**NAD-dependent protein deacylase sirtuin-5, mitochondrial (Sirt5) in Mus musculus**

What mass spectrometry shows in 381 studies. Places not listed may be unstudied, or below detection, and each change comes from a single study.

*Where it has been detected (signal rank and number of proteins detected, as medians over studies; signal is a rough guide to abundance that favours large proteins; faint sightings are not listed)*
  gonadal white adipocytes | rank 490 of 7600 (1 study)
  right ventricle | rank 500 of 4800 (4 studies, 440 to 2000)
  left ventricle | rank 530 of 4700 (6 studies, 390 to 1300)
  heart | rank 720 of 3500 (34 studies, middle half 550 to 860)
  heart left ventricle | rank 680 of 3200 (6 studies, 460 to 1500)
  heart infarct border zone | rank 720 of 2900 (1 study)
  late 2-cell embryo | rank 970 of 5200 (2 studies, 810 to 1100)
  late 1-cell embryo | rank 1000 of 5200 (2 studies, 800 to 1300)
  cardiomyocytes | rank 570 of 1600 (4 studies, 380 to 840)
  left atrium | rank 1100 of 5300 (2 studies, 870 to 1300)
  muscle-tendon junction | rank 900 of 3400 (1 study)
  oocytes | rank 830 of 2800 (4 studies, 480 to 2000)
  morula | rank 1000 of 4300 (2 studies)
  MII oocytes | rank 1100 of 5200 (3 studies, 860 to 1400)
  4-cell embryo | rank 960 of 3600 (2 studies, 820 to 1100)
  skeletal muscle fibers | rank 690 of 1800 (1 study)
  oocytes and preimplantation embryos | rank 850 of 2600 (1 study)
  8-cell embryo | rank 1100 of 3900 (2 studies, 910 to 1200)
  soleus muscle | rank 1200 of 4800 (5 studies, 910 to 1800)
  right atrium | rank 1300 of 5500 (2 studies, 970 to 1700)
  quadriceps muscle | rank 1300 of 4200 (2 studies, 810 to 1800)
  MIN6 cells | rank 2000 of 8300 (1 study)
  gastrocnemius muscle | rank 1300 of 3400 (5 studies, 1100 to 1800)
  astrocytes | rank 1800 of 6800 (2 studies, 1700 to 2000)
  rectus femoris muscle | rank 1200 of 2700 (1 study)
  1-cell embryo | rank 1200 of 2500 (1 study)
  hepatocytes | rank 1700 of 4900 (4 studies, 970 to 2300)
  pancreatic islets | rank 2100 of 7200 (4 studies, 2000 to 2800)
  hippocampal neurons | rank 2200 of 8000 (1 study)
  2-cell embryo | rank 1200 of 2200 (1 study)
  adipose tissue | rank 2100 of 6500 (1 study)
  Purkinje cells | rank 1400 of 2600 (1 study)
  liver | rank 1900 of 5100 (76 studies, middle half 1600 to 2300)
  hypothalamus | rank 2200 of 6200 (6 studies, 1500 to 3800)
  diaphragm | rank 2200 of 6100 (1 study)
  tibialis anterior muscle | rank 1400 of 2400 (2 studies, 1200 to 1600)
  brown adipose tissue | rank 2000 of 4700 (7 studies, 1600 to 2500)
  tendon | rank 1800 of 3600 (1 study)
  neuroblastoma tumor | rank 2700 of 8200 (2 studies, 2000 to 3400)
  olfactory bulb | rank 1800 of 3600 (1 study)
  nucleus accumbens | rank 2200 of 5400 (1 study)
  sperm | rank 1900 of 3800 (2 studies, 1700 to 2100)
  gastric epithelial cells | rank 2000 of 4400 (1 study)
  pancreas | rank 2700 of 7400 (2 studies)
  intestinal epithelial cells | rank 2700 of 7300 (1 study)
  glomerulus | rank 2300 of 5100 (4 studies, 2000 to 2600)
  kidney | rank 2300 of 5200 (19 studies, middle half 1800 to 2700)
  dentate gyrus | rank 2200 of 4700 (1 study)
  muscle | rank 1900 of 3500 (2 studies, 1600 to 2200)
  cerebellum | rank 2500 of 5700 (6 studies, 1500 to 3500)
  skeletal muscle | rank 2000 of 3600 (9 studies, middle half 1400 to 2100)
  C2C12 myotubes | rank 2400 of 5300 (2 studies, 2100 to 2700)
  thoracic aorta | rank 3000 of 7900 (1 study)
  primary hepatocytes | rank 2400 of 4900 (2 studies, 2100 to 2600)
  full-grown oocytes | rank 2000 of 3200 (2 studies, 1400 to 2600)
  cerebral cortex | rank 2900 of 6600 (9 studies, middle half 2400 to 3600)
  colon | rank 3400 of 8800 (3 studies, 2700 to 5500)
  thalamus | rank 3400 of 8800 (1 study)
  brain | rank 2800 of 5800 (28 studies, middle half 2300 to 3300)
  ventral tegmental area | rank 2100 of 3200 (1 study)
  aorta | rank 2500 of 4600 (2 studies, 2400 to 2600)
  subcutaneous adipose tissue | rank 2900 of 6200 (2 studies, 2500 to 3400)
  striatum | rank 2800 of 5400 (6 studies, 2300 to 4200)
  reprogrammed hepatocytes | rank 2300 of 3800 (1 study)
  BV-2 cells | rank 3400 of 8100 (1 study)
  pancreatic cancer organoids | rank 2700 of 5100 (1 study)
  cortex | rank 3100 of 6700 (1 study)
  corpus callosum | rank 2800 of 5100 (2 studies, 2400 to 3100)
  prefrontal cortex | rank 3100 of 6300 (2 studies, 2600 to 3500)
  ovary | rank 3200 of 6900 (2 studies, 2400 to 4000)
  brain endothelial cells | rank 2900 of 5500 (3 studies, 2100 to 3400)
  immortalized bone marrow-derived macrophages | rank 3200 of 6300 (1 study)
  visceral adipose tissue | rank 3200 of 6300 (2 studies, 2600 to 3700)
  cortical neurons | rank 3100 of 6000 (5 studies, 2400 to 4200)
  glomeruli | rank 3900 of 9700 (1 study)
  hippocampus | rank 2800 of 4900 (25 studies, middle half 2300 to 3100)
  sciatic nerve | rank 3400 of 7000 (3 studies, 1600 to 4500)
  small cell lung cancer cells | rank 3100 of 5700 (1 study)
  calvarial osteoblasts | rank 2900 of 4800 (1 study)
  primary neurons | rank 4000 of 9200 (1 study)
  pancreatic cancer cells | rank 3500 of 7100 (1 study)
  dorsal root ganglion | rank 3900 of 8800 (2 studies, 3400 to 4400)
  podocytes | rank 3600 of 7400 (1 study)
  colon epithelial cells | rank 3500 of 6800 (3 studies, 2600 to 4800)
  intestinal crypts | rank 2700 of 4100 (1 study)
  lung | rank 3400 of 6500 (10 studies, middle half 2500 to 4000)
  Th17 cells | rank 3300 of 6000 (1 study)
  kidney tubules | rank 3300 of 6100 (2 studies, 2800 to 3900)
  large intestine | rank 3700 of 7300 (1 study)
  epididymal white adipose tissue | rank 3600 of 6700 (2 studies, 3500 to 3600)
  microglia | rank 3800 of 7400 (2 studies, 2600 to 4900)
  embryonic cerebral cortex | rank 3400 of 6200 (2 studies, 3300 to 3600)
  frontal cortex | rank 2900 of 4200 (1 study)
  CGR8 cells | rank 3400 of 6000 (1 study)
  retina | rank 3400 of 5900 (4 studies, 1200 to 4100)
  gonadal adipose tissue | rank 3600 of 6400 (1 study)
  liver sinusoidal endothelial cells | rank 3600 of 6500 (1 study)
  cecum | rank 2900 of 4200 (1 study)
  iKras PDAC cells | rank 3200 of 5100 (1 study)
  mini-oocytes | rank 3500 of 6000 (1 study)
  stomach | rank 4000 of 7700 (3 studies, 2600 to 5400)
  IMG microglial cells | rank 4000 of 7700 (2 studies, 3900 to 4100)
  intestine | rank 3600 of 6200 (2 studies, 3100 to 4200)
  B16-F10 cells | rank 4000 of 7400 (1 study)
  mIMCD-3 cells | rank 3300 of 5100 (2 studies, 3000 to 3700)
  hepatoma cells | rank 4300 of 8600 (1 study)
  Hepa 1-6 cells | rank 4100 of 7800 (1 study)
  subcutaneous white adipose tissue | rank 4000 of 7100 (2 studies, 3700 to 4200)
  cardiac outflow tract | rank 3800 of 6200 (1 study)
  neural retina | rank 3800 of 6200 (2 studies, 3700 to 3800)
  CD8+ T cells | rank 4100 of 7400 (4 studies, 3600 to 4800)
  midbrain | rank 3400 of 5100 (1 study)
  small intestine | rank 4000 of 6900 (1 study)
  pancreatic epithelial cells | rank 3600 of 5400 (1 study)
  blood progenitor cells | rank 4500 of 8300 (1 study)
  cancer-associated fibroblasts | rank 3700 of 5500 (1 study)
  RAW264.7 cells | rank 3900 of 6200 (1 study)
  Th2 cells | rank 4200 of 7200 (2 studies, 4200 to 4300)
  spleen | rank 4600 of 8400 (2 studies, 3500 to 5700)
  ML-1 cells | rank 4200 of 7000 (1 study)
  splenic red pulp macrophages | rank 4100 of 6400 (1 study)
  colon epithelium (Mus musculus with Citrobacter rodentium) | rank 4100 of 6300 (1 study)
  embryonic stem cells | rank 4400 of 7000 (2 studies, 3800 to 4900)
  LM3 cells | rank 4000 of 5800 (1 study)
  primary myoblasts | rank 4100 of 6000 (1 study)
  round spermatids | rank 4100 of 6100 (2 studies, 3600 to 4700)
  MutuDC cells | rank 4300 of 6400 (1 study)
  forebrain | rank 4700 of 7600 (1 study)
  CD4+ T cells | rank 4700 of 7400 (3 studies, 4000 to 4900)
  testis | rank 5500 of 9500 (2 studies, 4800 to 6100)
  lung fibroblasts | rank 4700 of 7100 (1 study)
  cortical astrocytes | rank 4500 of 6500 (1 study)
  embryonic fibroblasts | rank 5400 of 8800 (3 studies, 5100 to 5700)
  C2C12 cells | rank 5000 of 7200 (1 study)
  fibroblasts | rank 5400 of 7900 (1 study)

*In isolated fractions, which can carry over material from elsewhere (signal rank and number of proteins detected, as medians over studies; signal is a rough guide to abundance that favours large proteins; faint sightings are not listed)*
  heart, membranes | rank 540 of 4900 (1 study)
  heart, mitochondria | rank 300 of 1300 (7 studies, 200 to 390)
  liver, mitochondria | rank 490 of 2000 (3 studies, 110 to 690)
  brain, mitochondria | rank 870 of 3100 (1 study)
  hippocampus, synaptosomes | rank 1200 of 5000 (1 study)
  kidney, nuclear extract | rank 1500 of 7200 (1 study)
  heart left ventricle, soluble fraction | rank 1400 of 5500 (1 study)
  liver, nuclear extract | rank 1500 of 6500 (1 study)
  brown adipose tissue, mitochondria | rank 1200 of 4300 (1 study)
  liver, cytoplasm | rank 1700 of 6600 (1 study)

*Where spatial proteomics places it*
  mitochondrion | cortical neurons, primary neurons

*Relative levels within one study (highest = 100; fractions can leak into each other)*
  liver mitochondria 100, heart mitochondria 20, brown adipose tissue mitochondria 7, kidney mitochondria 5
  left ventricle 100, right ventricle 84, left atrium 28, right atrium 25
  kidney 100, lung 26, spleen 7, thymus 7
  4-cell embryo 100, late 2-cell embryo 94, MII oocytes 91, late 1-cell embryo 91, down to blastocyst 45
  muscle-tendon junction 100, skeletal muscle 58, tendon 41
  BV-2 cells 100, microglia 12, cultured microglia 8
  heart 100, liver 23, skeletal muscle 22, kidney 17, down to bone marrow 6
  sciatic nerve 100, dorsal spinal cord 72, dorsal root ganglion 33, paw skin 27
  fractions of neural stem cells: cytosol 100, whole 68, nucleus 32

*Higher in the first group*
  trametinib plus nintedanib (3 days) vs untreated [secreted proteins in concentrated culture supernatant of mouse 9091 pancreatic cancer cells]: 1.6-fold (n=3)
  trametinib plus nintedanib (7 days) vs untreated [secreted proteins in concentrated culture supernatant of mouse 9091 pancreatic cancer cells]: 1.8-fold (n=3)
  voluntary wheel running vs sedentary, female mice at ZT4 [biceps femoris muscle of young mice]: 1.5-fold (n=3)
  4 weeks vs 1 week of age [brain of C57BL/6J mice]: 1.5-fold (n=9)
  Dot1l knockout vs wild type [mouse CD8 T cells activated and expanded in culture for 8 days]: 1.7-fold (n=4)
  SGC-0946 vs DMSO [mouse CD8 T cells activated and expanded in culture for 8 days]: 1.9-fold (n=4)
  Ctu1 knockout vs control, both with 50 nM rapamycin [mouse EPP2 pancreatic cancer cells with doxycycline-induced Cas9]: 1.6-fold (n=5)
  Elp3 knockout vs control, both with 50 nM rapamycin [mouse EPP2 pancreatic cancer cells with doxycycline-induced Cas9]: 1.7-fold (n=5)
  50 nM rapamycin (40 h) vs DMSO in Ctu1 knockout cells [mouse EPP2 pancreatic cancer cells with doxycycline-induced Cas9]: 1.7-fold (n=5)
  50 nM rapamycin (40 h) vs DMSO in Elp3 knockout cells [mouse EPP2 pancreatic cancer cells with doxycycline-induced Cas9]: 1.6-fold (n=5)
  COX10 knockout vs wild type [gastrocnemius muscle of adult male mice]: 1.7-fold (n=3)
  4 weeks vs 1 week of age [kidney of C57BL/6J mice]: 2.5-fold (n=10)
  hepatocyte-specific Atg7 knockout vs control [cytoplasmic fraction of livers from 3-month-old C57BL/6 mice]: 1.6-fold
  hepatocyte Atg7 knockout with p62 S351A vs control [cytoplasmic fraction of livers from 3-month-old C57BL/6 mice]: 1.7-fold
  IgE and IL-4 vs untreated [cultured primary mouse mast cells]: 1.5-fold (n=4)
  IgE and IL-33 vs untreated [cultured primary mouse mast cells]: 1.6-fold (n=4)
  IgE, IL-4 and IL-33 vs untreated [cultured primary mouse mast cells]: 1.7-fold (n=4)
  Ndufs4 knockout vs non-targeting control [allograft tumors of mouse melanoma cells grown in C57BL/6 mice]: 1.4-fold (n=4)
  postnatal day 5 vs day 2 [oocytes isolated from mouse ovaries]: 5.2-fold (n=6)
  postnatal day 10 vs day 5 [oocytes isolated from mouse ovaries]: 2.7-fold (n=6)
  postnatal day 15 vs day 10 [oocytes isolated from mouse ovaries]: 2.9-fold (n=6)
  24 h 2D culture of primary hepatocytes vs whole liver [primary hepatocytes isolated from liver of adult male C57BL/6NTac mice and 2D-cultured vs liver of adult male C57BL/6NTac mice]: 2.6-fold (n=8)
  Mfn2 knockout vs control, at 8 weeks [YFP-high sorted Purkinje neurons of mice]: 1.8-fold (n=3)
  early diplotene vs late pachytene spermatocytes [sorted male germ cells from mouse testis]: 1.7-fold (n=3)
  cold (5 °C) vs thermoneutral (30 °C), 3 weeks [subcutaneous white adipose tissue of male C57BL/6J mice]: 2.6-fold (n=5)

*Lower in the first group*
  activated vs naive [primary B cells from mouse lymph nodes]: 1.9-fold (n=3)
  high-fat diet vs normal chow diet [interscapular brown adipose tissue of mice]: 1.5-fold (n=4)
  wild-type C. rodentium-attached cells (6 dpi) vs uninfected [EpCAM+ colonic epithelial cells sorted from distal colon of C57BL/6 mice]: 1.8-fold (n=3)
  CRM12 C. rodentium-attached cells (6 dpi) vs uninfected [EpCAM+ colonic epithelial cells sorted from distal colon of C57BL/6 mice]: 1.6-fold (n=3)
  heterozygous Chchd10 mutant knock-in vs wild type [heart tissue of mice]: 1.5-fold (n=4)
  Rbm20 R636Q knock-in vs wild type [NP-40 soluble fraction of left ventricles of 14-17 week old mice]: 1.4-fold (n=6)
  wild-type Citrobacter rodentium infection vs uninfected [intestinal epithelial cells isolated from the colon of mice]: 1.8-fold (n=2)
  unilateral ureteral obstruction vs sham operation [kidney of adult mice]: quantified only in Sham (n=5)
  Slc6a6 (TauT) knockout vs wild type [Lin-negative leukemia stem cells sorted from spleens of leukemic mice]: 1.5-fold (n=5)
  4F mini-oocytes (day 21) vs in vivo fully grown oocytes [oocyte-like cells (mini-oocytes) induced in culture from mouse embryonic stem cells vs fully grown oocytes collected from ovaries of mice]: 1.6-fold (n=3)
  LPS vs untreated, in ROSA control knockout cells [RAW264.7-Dox-Cas9 mouse macrophage cells with Cas9 induced by doxycycline]: 2.1-fold (n=3)
  Pkp2 conditional knockout vs control [right ventricle of mice]: 1.5-fold (n=5)
  high-fat diet, L-NAME and chronic hypoxia vs standard chow diet [right ventricle of adult mice]: 1.5-fold (n=4)

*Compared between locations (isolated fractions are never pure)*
  MoVes vs small EVs [extracellular vesicles from mouse 4T1 breast cancer cells]: 14-fold higher (n=3)
  isolated brain endothelial cells vs full brain tissue [Mus musculus]: 1.6-fold lower (n=4)
  dorsal spinal cord vs dorsal root ganglia [Mus musculus]: 2.1-fold higher (n=6)
  heart vs brown adipose tissue [Mus musculus mitochondria]: 3-fold higher (n=5)
  heart vs skeletal muscle mitochondria, fed [Mus musculus mitochondria]: 1.8-fold higher (n=5)
  kidney vs liver [Mus musculus mitochondria]: 14-fold lower (n=5)
  left atrium vs left ventricle [heart tissue of mice]: 3.5-fold lower (n=3)
  liver vs heart [Mus musculus mitochondria]: 4.3-fold higher (n=5)
  liver vs brain [Mus musculus]: 1.5-fold higher (n=2)
  lung vs kidney [Mus musculus]: 4.5-fold lower (n=3)
  lung vs liver, ZT7 [Mus musculus nuclear extract]: 2.7-fold lower (n=3)
  lung vs liver, ZT10 [Mus musculus nuclear extract]: 3.1-fold lower (n=3)
  nucleus vs whole cell input [mouse neural stem cells]: 2.2-fold lower (n=4)
  nucleus vs cytosol [mouse neural stem cells]: 3.3-fold lower (n=4)
  right atrium vs right ventricle [heart tissue of mice]: 3.4-fold lower (n=3)
  tendon vs muscle-tendon junction [soleus muscle of mice, dissected into parts]: 2.8-fold lower (n=4)